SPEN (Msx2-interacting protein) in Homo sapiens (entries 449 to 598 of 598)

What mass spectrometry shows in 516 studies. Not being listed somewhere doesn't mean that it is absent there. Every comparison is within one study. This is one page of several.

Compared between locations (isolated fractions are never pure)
foreskin fibroblasts vs H9 embryonic stem cells, in Homo sapiens: 1.4x lower (n=3)
foreskin fibroblasts vs HS980 embryonic stem cells, in Homo sapiens: 1.4x lower (n=3)
nuclear vs cytoplasmic fraction, mock-infected, in Homo sapiens foreskin fibroblasts: 9.9x higher (n=3)
nuclear fraction vs cytoplasmic fraction, in Homo sapiens HEK293F cells: 10x higher (n=4)
hiPS cells vs HEK293 cells, both carrying inducible KRAB-dCas9, in Homo sapiens: 6.4x lower (n=3)
nucleus vs whole cell input, in human neural stem cells: 8.2x higher (n=4)
nucleus vs cytosol, in human neural stem cells: 6.7x higher (n=4)

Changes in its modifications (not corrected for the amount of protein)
S1005 phosphorylation (Q96T58): 4 days vs 0 min of differentiation, in human pluripotent stem cells differentiating into cerebral organoids: 1.4x higher (n=4)
S1006 phosphorylation (Q96T58): USP7 inhibitor (2 h) vs untreated, in human retinal pigment epithelial cells: 1.4x lower (n=3)
S1006 phosphorylation (Q96T58): kinase-dead DYRK1A(K188R)-SFB vs wild-type DYRK1A-SFB overexpression, in human RPE-1 retinal pigment epithelial cells: 1.3x lower (n=4)
S1006 phosphorylation (Q96T58): 4 days vs 0 min of differentiation, in human pluripotent stem cells differentiating into cerebral organoids: 1.4x higher (n=4)
S1062 phosphorylation (Q96T58): SARS-CoV-2 infection (24 h) vs mock, in human A549-ACE2 cells: 1.9x lower (n=3)
S1062 phosphorylation (Q96T58): 30 min anti-IgM stimulation vs unstimulated, both with DMSO solvent, in human BL-2 Burkitt lymphoma cells: 1.5x lower (n=2)
S1062 phosphorylation (Q96T58): activation for 6 h vs unstimulated, in human Jurkat T cells: 1.8x lower (n=3)
S1062 phosphorylation (Q96T58): cisplatin for 24 h vs untreated, V5-CT45 cells, in human OVCAR5 ovarian cancer cells: 3.1x lower (n=4)
S1062 phosphorylation (Q96T58): DYRK1B-SFB overexpression (doxycycline, 36 h) vs DYRK1B control line, in human RPE1 epithelial cells: 1.3x lower (n=2)
S1062 phosphorylation (Q96T58): LB-100 (4 µM, 12 h) vs untreated, in human SW-480 colorectal adenocarcinoma cells: 1.5x lower (n=4)
S1222 phosphorylation (Q96T58): USP7 inhibitor (2 h) vs untreated, in human retinal pigment epithelial cells: 1.4x lower (n=3)
S1222 phosphorylation (Q96T58): USP7 inhibitor (4 h) vs untreated, in human retinal pigment epithelial cells: 1.3x lower (n=2)
S1222 phosphorylation (Q96T58): okadaic acid vs untreated, in human retinal pigment epithelial cells: 1.5x lower (n=3)
S1222 phosphorylation (Q96T58): DYRK1A(WT)-SFB overexpression vs parental, in human RPE-1 retinal pigment epithelial cells: 1.4x lower (n=4)
S1222 phosphorylation (Q96T58): ETC-159 (56 h) vs vehicle, in orthotopic xenograft tumours of human HPAF-II pancreatic cancer cells in NSG mice: 2.1x lower (n=5)
S1252 phosphorylation (Q96T58): 30 min anti-IgM stimulation vs unstimulated, both with DMSO solvent, in human BL-2 Burkitt lymphoma cells: 1.9x higher (n=2)
S1252 phosphorylation (Q96T58): 10% serum (10 min) vs untreated, in human HaCaT cells: 4.3x higher (n=4)
S1252 phosphorylation (Q96T58): okadaic acid vs untreated, in human retinal pigment epithelial cells: 1.6x lower (n=3)
S1252 phosphorylation (Q96T58): kinase-dead DYRK1A(K188R)-SFB vs wild-type DYRK1A-SFB overexpression, in human RPE-1 retinal pigment epithelial cells: 1.4x lower (n=4)
S1255 phosphorylation (Q96T58): USP7 inhibitor (2 h) vs untreated, in human retinal pigment epithelial cells: 1.4x higher (n=3)
S1255 phosphorylation (Q96T58): okadaic acid vs untreated, in human retinal pigment epithelial cells: 1.8x higher (n=3)
S1255 and/or T1258 phosphorylation (Q96T58): 30 min anti-IgM stimulation vs unstimulated, both with DMSO solvent, in human BL-2 Burkitt lymphoma cells: 2.1x higher (n=2)
S1261 phosphorylation (Q96T58): DYRK1B-SFB overexpression (doxycycline, 36 h) vs DYRK1B control line, in human RPE1 epithelial cells: 1.5x lower (n=2)
S1268 phosphorylation (Q96T58): 30 min anti-IgM stimulation vs unstimulated, both with DMSO solvent, in human BL-2 Burkitt lymphoma cells: 1.9x higher (n=2)
S1268 phosphorylation (Q96T58): 10% serum (10 min) vs untreated, in human DLD-1 cells: 2.2x higher (n=4)
S1268 phosphorylation (Q96T58): MRTX1257 (24 h) vs DMSO, in human NCI-H358 lung cancer cells: 1.3x lower (n=4)
S1268 phosphorylation (Q96T58): 10% serum (10 min) vs untreated, in human HaCaT cells: 2.3x higher (n=4)
S1268 phosphorylation (Q96T58): Salmonella infection for 2 h vs 30 min, in human HCT116 cells: 1.6x lower (n=3)
S1268 phosphorylation (Q96T58): activation for 15 min vs unstimulated, in human Jurkat T cells: 2.2x higher (n=3)
S1268 phosphorylation (Q96T58): activation for 6 h vs unstimulated, in human Jurkat T cells: 2.8x higher (n=3)
S1268 phosphorylation (Q96T58): SCF (30 min) vs untreated, in human skin-derived mast cells cultured from skin: 4.1x higher (n=3)
S1268 phosphorylation (Q96T58): SCF (30 min) vs untreated, in human skin-derived mast cells cultured from foreskin tissue: 4.1x higher (n=3)
S1268 and/or S1278 phosphorylation (Q96T58): monkeypox virus infection (12 h) vs mock, in human foreskin fibroblast HFF-1 cells: 2.8x higher (n=5)
S1268 and/or S1278 phosphorylation (Q96T58): PIM3 overexpression vs control, in human liver cancer cells: 2.2x lower (n=3)
S1268 and/or S1278 phosphorylation (Q96T58): USP7 inhibitor (4 h) vs untreated, in human retinal pigment epithelial cells: 1.3x lower (n=2)
S1278 phosphorylation (Q96T58): 30 min anti-IgM stimulation vs unstimulated, both with DMSO solvent, in human BL-2 Burkitt lymphoma cells: 2.3x higher (n=2)
S1278 phosphorylation (Q96T58): DYRK1B-SFB overexpression (doxycycline, 36 h) vs DYRK1B control line, in human RPE1 epithelial cells: 2.4x lower (n=2)
S1278 phosphorylation (Q96T58): LB-100 (4 µM, 12 h) vs untreated, in human SW-480 colorectal adenocarcinoma cells: 2.3x higher (n=4)
S1278 phosphorylation (Q96T58): trametinib (1 µM, 2 h) vs DMSO, in human WM239a melanoma cells stably expressing BRAF V600E: 3.3x lower (n=4)
S1287 phosphorylation (Q96T58): USP7 inhibitor (2 h) vs untreated, in human retinal pigment epithelial cells: 1.4x lower (n=3)
S1287 phosphorylation (Q96T58): USP7 inhibitor (4 h) vs untreated, in human retinal pigment epithelial cells: 1.7x lower (n=2)
S1354 phosphorylation (Q96T58): DYRK1A(WT)-SFB overexpression vs parental, in human RPE-1 retinal pigment epithelial cells: 1.9x lower (n=4)
S1354 phosphorylation (Q96T58): kinase-dead DYRK1A(K188R)-SFB vs wild-type DYRK1A-SFB overexpression, in human RPE-1 retinal pigment epithelial cells: 1.6x higher (n=4)
S1369 phosphorylation (Q96T58): 30 min anti-IgM stimulation vs unstimulated, both with DMSO solvent, in human BL-2 Burkitt lymphoma cells: 3.6x higher (n=2)
S1369 phosphorylation (Q96T58): vvDD-IL2 vaccinia virus infection vs mock, in human PANC-1 pancreatic carcinoma cells: 1.5x higher (n=4)
S1382 phosphorylation (Q96T58): MRTX1257 (72 h) vs DMSO, in human SW837 colorectal cancer cells: 1.4x higher (n=4)
S1425 phosphorylation (Q96T58): 30 min anti-IgM stimulation vs unstimulated, both with DMSO solvent, in human BL-2 Burkitt lymphoma cells: 1.5x higher (n=2)
S1425 phosphorylation (Q96T58): USP7 inhibitor (2 h) vs untreated, in human retinal pigment epithelial cells: 4.2x lower (n=3)
S1425 phosphorylation (Q96T58): USP7 inhibitor (4 h) vs untreated, in human retinal pigment epithelial cells: 4.3x lower (n=2)
S1425 phosphorylation (Q96T58): okadaic acid vs untreated, in human retinal pigment epithelial cells: 2.9x lower (n=3)
S1566 phosphorylation (Q96T58): USP7 inhibitor (2 h) vs untreated, in human retinal pigment epithelial cells: 1.4x lower (n=3)
S1797 phosphorylation (Q96T58): copanlisib plus subasumstat (24 h) vs vehicle control (24 h), in human pancreatic ductal adenocarcinoma cells: 1.6x lower (n=3)
S1857 phosphorylation (Q96T58): 30 min anti-IgM stimulation vs unstimulated, both with DMSO solvent, in human BL-2 Burkitt lymphoma cells: 1.3x lower (n=2)
S1857 phosphorylation (Q96T58): USP7 inhibitor (4 h) vs untreated, in human retinal pigment epithelial cells: 1.3x lower (n=2)
S1857 phosphorylation (Q96T58): okadaic acid vs untreated, in human retinal pigment epithelial cells: 1.3x lower (n=3)
S1857 phosphorylation (Q96T58): kinase-dead DYRK1A(K188R)-SFB vs wild-type DYRK1A-SFB overexpression, in human RPE-1 retinal pigment epithelial cells: 2.2x lower (n=4)
S190 phosphorylation (Q96T58): 2 µM rosiglitazone vs solvent control, in differentiated human SGBS adipocytes at day 12: 1.6x lower (n=4)
S190 phosphorylation (Q96T58): differentiated adipocytes (solvent) vs preadipocytes, in differentiated human SGBS adipocytes at day 12 vs human SGBS preadipocytes: 1.8x higher (n=4)
S1918 phosphorylation (Q96T58): hypoxia and glucose deprivation vs normoxia and glucose-replete, in human 5637 bladder cancer cells: 1.8x lower (n=3)
S1918 phosphorylation (Q96T58): MRTX1257 (24 h) vs DMSO, in human NCI-H358 lung cancer cells: 1.6x lower (n=4)
S1918 phosphorylation (Q96T58): activation for 6 h vs unstimulated, in human Jurkat T cells: 2x lower (n=3)
S1918 phosphorylation (Q96T58): activation for 18 h vs unstimulated, in human Jurkat T cells: 1.7x lower (n=3)
S1918 phosphorylation (Q96T58): USP7 inhibitor (2 h) vs untreated, in human retinal pigment epithelial cells: 1.6x lower (n=3)
S1918 phosphorylation (Q96T58): USP7 inhibitor (4 h) vs untreated, in human retinal pigment epithelial cells: 1.6x lower (n=2)
S1918 phosphorylation (Q96T58): 8 days vs 0 min of differentiation, in human pluripotent stem cells differentiating into cerebral organoids: 1.7x lower (n=4)
S1983 phosphorylation (Q96T58): MRTX1257 (24 h) vs DMSO, in human MIA PaCa-2 pancreatic cancer cells: 1.6x lower (n=4)
S1983 phosphorylation (Q96T58): vvDD-IL2 vaccinia virus infection vs mock, in human PANC-1 pancreatic carcinoma cells: 1.4x lower (n=4)
S1983 phosphorylation (Q96T58): LB-100 (4 µM, 12 h) vs untreated, in human SW-480 colorectal adenocarcinoma cells: 2.1x lower (n=4)
S2101 phosphorylation (Q96T58): hypoxia and glucose deprivation vs normoxia and glucose-replete, in human 5637 bladder cancer cells: 1.7x lower (n=3)
S2101 phosphorylation (Q96T58): SCF (30 min) vs untreated, in human skin-derived mast cells cultured from skin: 1.8x lower (n=3)
S2101 phosphorylation (Q96T58): SCF (30 min) vs untreated, in human skin-derived mast cells cultured from foreskin tissue: 1.8x lower (n=3)
S2120 phosphorylation (Q96T58): MRTX1257 (24 h) vs DMSO, in human MIA PaCa-2 pancreatic cancer cells: 1.3x lower (n=4)
S2120 phosphorylation (Q96T58): cisplatin for 24 h vs untreated, V5 control cells, in human OVCAR5 ovarian cancer cells: 2.2x lower (n=4)
S2120 phosphorylation (Q96T58): cisplatin for 24 h vs untreated, V5-CT45 cells, in human OVCAR5 ovarian cancer cells: 2.6x lower (n=4)
S2124 and/or S2126 phosphorylation (Q96T58): okadaic acid vs untreated, in human retinal pigment epithelial cells: 1.5x lower (n=3)
S2126 phosphorylation (Q96T58): SCF (8 min) vs untreated, in human skin-derived mast cells cultured from skin: 1.9x lower (n=3)
S2126 phosphorylation (Q96T58): SCF (8 min) vs untreated, in human skin-derived mast cells cultured from foreskin tissue: 1.9x lower (n=3)
S2126 phosphorylation (Q96T58): LB-100 (4 µM, 12 h) vs untreated, in human SW-480 colorectal adenocarcinoma cells: 1.6x lower (n=4)
S2159 phosphorylation (Q96T58): 1 day vs 0 min of differentiation, in human pluripotent stem cells differentiating into cerebral organoids: 1.3x higher (n=4)
S2159 phosphorylation (Q96T58): 4 days vs 0 min of differentiation, in human pluripotent stem cells differentiating into cerebral organoids: 1.9x higher (n=4)
S2159 phosphorylation (Q96T58): 8 days vs 0 min of differentiation, in human pluripotent stem cells differentiating into cerebral organoids: 1.8x higher (n=4)
S2159 phosphorylation (Q96T58): LB-100 (4 µM, 12 h) vs untreated, in human SW-480 colorectal adenocarcinoma cells: 1.6x lower (n=4)
S2366 phosphorylation (Q96T58): cisplatin for 24 h vs untreated, V5 control cells, in human OVCAR5 ovarian cancer cells: 2.5x higher (n=4)
S2366 phosphorylation (Q96T58): cisplatin for 24 h vs untreated, V5-CT45 cells, in human OVCAR5 ovarian cancer cells: 3.4x higher (n=4)
S2366 phosphorylation (Q96T58): LB-100 (4 µM, 12 h) vs untreated, in human SW-480 colorectal adenocarcinoma cells: quantified only in untreated (n=4)
S2411 phosphorylation (Q96T58): vvDD-IL2 vaccinia virus infection vs mock, in human PANC-1 pancreatic carcinoma cells: 1.3x higher (n=4)
S2412 phosphorylation (Q96T58): copanlisib (24 h) vs vehicle control (24 h), in human pancreatic ductal adenocarcinoma cells: 2.3x lower (n=3)
S2412 phosphorylation (Q96T58): 8 days vs 0 min of differentiation, in human pluripotent stem cells differentiating into cerebral organoids: 1.7x lower (n=4)
S2416 phosphorylation (Q96T58): 8 days vs 0 min of differentiation, in human pluripotent stem cells differentiating into cerebral organoids: 1.7x lower (n=4)
S242 and/or S244 phosphorylation (Q96T58): activation for 15 min vs unstimulated, in human Jurkat T cells: 2x lower (n=3)
S242 and/or S244 phosphorylation (Q96T58): activation for 6 h vs unstimulated, in human Jurkat T cells: 1.6x higher (n=3)
S242 and/or S244 phosphorylation (Q96T58): activation for 18 h vs unstimulated, in human Jurkat T cells: 4.4x lower (n=3)
S244 phosphorylation (Q96T58): 8 days vs 0 min of differentiation, in human pluripotent stem cells differentiating into cerebral organoids: 1.8x lower (n=4)
S2452 phosphorylation (Q96T58): 10% serum (10 min) vs untreated, in human DLD-1 cells: 47x higher (n=4)
S2481 phosphorylation (Q96T58): 10% serum (10 min) vs untreated, in human HaCaT cells: 3.6x lower (n=4)
S2481 phosphorylation (Q96T58): cisplatin for 24 h vs untreated, V5-CT45 cells, in human OVCAR5 ovarian cancer cells: quantified only in CT45 cisplatin 24h (n=4)
S2481 and/or S2493 phosphorylation (Q96T58): CT45 siRNA vs control siRNA, carboplatin, in human 59M ovarian cancer cells: 2x higher (n=4)
S2493 phosphorylation (Q96T58): cisplatin for 24 h vs untreated, V5-CT45 cells, in human OVCAR5 ovarian cancer cells: 3.3x higher (n=4)
S2493 phosphorylation (Q96T58): DYRK1B-SFB overexpression (doxycycline, 36 h) vs DYRK1B control line, in human RPE1 epithelial cells: 1.6x higher (n=2)
S3025 phosphorylation (Q96T58): 30 min anti-IgM stimulation vs unstimulated, both with DMSO solvent, in human BL-2 Burkitt lymphoma cells: 1.4x lower (n=2)
S623 phosphorylation (Q96T58): 30 min anti-IgM stimulation vs unstimulated, both with DMSO solvent, in human BL-2 Burkitt lymphoma cells: 1.6x higher (n=2)
S623 phosphorylation (Q96T58): 10% serum (10 min) vs untreated, in human DLD-1 cells: 2.8x higher (n=4)
S623 phosphorylation (Q96T58): monkeypox virus infection (24 h) vs mock, in human foreskin fibroblast HFF-1 cells: quantified only in MPXV 24 h (n=5)
S623 phosphorylation (Q96T58): vvDD-IL2 vaccinia virus infection vs mock, in human PANC-1 pancreatic carcinoma cells: 1.4x higher (n=4)
S623 phosphorylation (Q96T58): DYRK1B-SFB overexpression (doxycycline, 36 h) vs DYRK1B control line, in human RPE1 epithelial cells: 1.4x higher (n=2)
S623 phosphorylation (Q96T58): additional 10% serum (10 min) vs untreated, in human SU-DHL-4 cells: 1.9x higher (n=4)
S725 phosphorylation (Q96T58): CT45 siRNA vs control siRNA, untreated, in human 59M ovarian cancer cells: 2.3x higher (n=4)
S725 phosphorylation (Q96T58): okadaic acid vs untreated, in human retinal pigment epithelial cells: 1.4x higher (n=3)
S749 phosphorylation (Q96T58): CT45 siRNA vs control siRNA, untreated, in human 59M ovarian cancer cells: 5.3x higher (n=4)
S770 phosphorylation (Q96T58): 10% serum (10 min) vs untreated, in human BT-474 cells: 4.4x lower (n=4)
S770 phosphorylation (Q96T58): 10% serum (10 min) vs untreated, in human ML-1 cells: 5.3x lower (n=4)
S847 phosphorylation (Q96T58): 10 µM ALGERNON (72 h) vs untreated, in human U251 glioblastoma cells: 2.4x higher (n=4)
T1140 phosphorylation (Q96T58): 30 min anti-IgM stimulation vs unstimulated, both with DMSO solvent, in human BL-2 Burkitt lymphoma cells: 1.7x lower (n=2)
T1140 phosphorylation (Q96T58): 10% serum (10 min) vs untreated, in human cardiac myocytes (HCM) in culture: 50x higher (n=4)
T1258 phosphorylation (Q96T58): USP7 inhibitor (2 h) vs untreated, in human retinal pigment epithelial cells: 1.3x higher (n=3)
T1258 phosphorylation (Q96T58): USP7 inhibitor (4 h) vs untreated, in human retinal pigment epithelial cells: 1.4x higher (n=2)
T1258 phosphorylation (Q96T58): okadaic acid vs untreated, in human retinal pigment epithelial cells: 1.9x higher (n=3)
T1258 phosphorylation (Q96T58): DYRK1A(WT)-SFB overexpression vs parental, in human RPE-1 retinal pigment epithelial cells: 1.4x lower (n=4)
T1619 phosphorylation (Q96T58): 10% serum (10 min) vs untreated, in human BT-474 cells: 15x lower (n=4)
T1619 phosphorylation (Q96T58): 4 days vs 0 min of differentiation, in human pluripotent stem cells differentiating into cerebral organoids: 1.4x higher (n=4)
T1619 phosphorylation (Q96T58): 8 days vs 0 min of differentiation, in human pluripotent stem cells differentiating into cerebral organoids: 1.4x higher (n=4)
T1826 phosphorylation (Q96T58): 10% serum (10 min) vs untreated, in human cardiac myocytes (HCM) in culture: 6.7x lower (n=4)
T1826 phosphorylation (Q96T58): Salmonella infection (30 min) vs uninfected, in human HCT116 cells: 1.6x lower (n=3)
T1826 phosphorylation (Q96T58): LB-100 (4 µM, 12 h) vs untreated, in human SW-480 colorectal adenocarcinoma cells: 2.8x higher (n=4)
T1946 phosphorylation (Q96T58): HBSS starvation (1 h) vs fed DMEM, in human A549 cells: 2.8x lower (n=6)
T1947 phosphorylation (Q96T58): activation for 18 h vs unstimulated, in human Jurkat T cells: 2.1x lower (n=3)
T1947 phosphorylation (Q96T58): 4 days vs 0 min of differentiation, in human pluripotent stem cells differentiating into cerebral organoids: 1.4x lower (n=4)
T1947 phosphorylation (Q96T58): 8 days vs 0 min of differentiation, in human pluripotent stem cells differentiating into cerebral organoids: 1.5x lower (n=4)
T2421 phosphorylation (Q96T58): MRTX1257 (24 h) vs DMSO, in human NCI-H358 lung cancer cells: 2x lower (n=4)
T2421 phosphorylation (Q96T58): MRTX1257 (24 h) vs DMSO, in human MIA PaCa-2 pancreatic cancer cells: 2x lower (n=4)
T2421 phosphorylation (Q96T58): vvDD-IL2 vaccinia virus infection vs mock, in human PANC-1 pancreatic carcinoma cells: 1.5x lower (n=4)
T2421 phosphorylation (Q96T58): copanlisib (24 h) vs vehicle control (24 h), in human pancreatic ductal adenocarcinoma cells: 2.8x lower (n=3)
T2421 phosphorylation (Q96T58): copanlisib plus subasumstat (24 h) vs vehicle control (24 h), in human pancreatic ductal adenocarcinoma cells: 2.4x lower (n=3)
T2421 phosphorylation (Q96T58): DYRK1B-SFB overexpression (doxycycline, 36 h) vs DYRK1B control line, in human RPE1 epithelial cells: 3.5x lower (n=2)
T2421 phosphorylation (Q96T58): 8 days vs 0 min of differentiation, in human pluripotent stem cells differentiating into cerebral organoids: 1.4x lower (n=4)
T2421 phosphorylation (Q96T58): MRTX1257 (24 h) vs DMSO, in human SW837 colorectal cancer cells: 1.3x lower (n=4)
T2460 phosphorylation (Q96T58): 10% serum (10 min) vs untreated, in human cardiac myocytes (HCM) in culture: 3.4x lower (n=4)
T2460 phosphorylation (Q96T58): 10% serum (10 min) vs untreated, in human DLD-1 cells: 1.8x lower (n=4)
T2460 phosphorylation (Q96T58): 10% serum (10 min) vs untreated, in human ML-1 cells: 2.3x lower (n=4)
T2938 phosphorylation (Q96T58): 10% serum (10 min) vs untreated, in human BT-474 cells: 2.5x higher (n=4)
T2938 phosphorylation (Q96T58): 10% serum (10 min) vs untreated, in human cardiac myocytes (HCM) in culture: 8.4x higher (n=4)
T2938 phosphorylation (Q96T58): 10% serum (10 min) vs untreated, in human ML-1 cells: 4.4x higher (n=4)
T3236 phosphorylation (Q96T58): vvDD-IL2 vaccinia virus infection vs mock, in human PANC-1 pancreatic carcinoma cells: 1.5x lower (n=4)